Title: mRpS33, Small ribosomal subunit protein mS33 in Drosophila melanogaster

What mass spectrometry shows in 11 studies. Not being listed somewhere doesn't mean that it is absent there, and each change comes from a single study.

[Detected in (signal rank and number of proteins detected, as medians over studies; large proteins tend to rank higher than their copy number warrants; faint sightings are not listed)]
- flight muscle	no. 1100 of 2200 (1 study)
- prepupa	no. 2100 of 6900 (1 study)
- S2R+ cells	no. 2300 of 4300 (1 study)
- testis	no. 2900 of 5700 (1 study)
- head	no. 3300 of 5100 (2 studies, 2600 to 4100)

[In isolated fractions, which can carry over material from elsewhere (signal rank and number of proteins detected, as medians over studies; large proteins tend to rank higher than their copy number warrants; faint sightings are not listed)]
- L2-4 cells, final pellet	no. 390 of 3300 (1 study)
- L2-4 cells, membranes	no. 950 of 3900 (1 study)
- L2-4 cells, chromatin	no. 920 of 3400 (1 study)
- L2-4 cells, soluble nuclear extract	no. 1000 of 3800 (1 study)

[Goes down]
- dissected guts of adult male Drosophila melanogaster; P. entomophila infection (16 h) vs uninfected: 1.7× (n=5)
- dissected guts of adult female Drosophila melanogaster; P. entomophila infection (16 h) vs uninfected: 2.2× (n=5)
- indirect flight muscles of adult Drosophila melanogaster; salm knockdown vs wild type: 2.6× (n=2)
- whole third instar Drosophila melanogaster larvae; POLγ exonuclease-deficient mtDNA mutator vs tamas wild-type control: 4.1× (n=4)

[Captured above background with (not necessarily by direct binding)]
- anti-GFP pull-downs from ovaries of transgenic Drosophila melanogaster flies; Hrp48-GFP pull-down vs GFP alone: quantified only in Hrp48 (n=3)

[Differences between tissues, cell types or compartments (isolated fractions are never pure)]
- Drosophila melanogaster; jump muscle vs flight muscle: 4.5× lower (n=2)